Title: Oryza sativa P0660F12.19, Beta 1,3-glucanase [Q94CR1]

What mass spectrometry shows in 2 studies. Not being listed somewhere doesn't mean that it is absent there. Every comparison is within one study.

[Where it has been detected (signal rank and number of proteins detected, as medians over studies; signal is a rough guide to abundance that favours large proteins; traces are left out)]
* shoot	no. 180 of 4300 (1 study)
* shoot (Oryza sativa with Rhizoctonia solani)	no. 210 of 4300 (1 study)
* seedling	no. 520 of 4200 (1 study)

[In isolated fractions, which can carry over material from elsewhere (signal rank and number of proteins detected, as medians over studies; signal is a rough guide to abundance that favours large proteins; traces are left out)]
* shoot, extracellular vesicles	no. 32 of 3900 (1 study)
* shoot, extracellular vesicles (Oryza sativa with Rhizoctonia solani)	no. 63 of 3300 (1 study)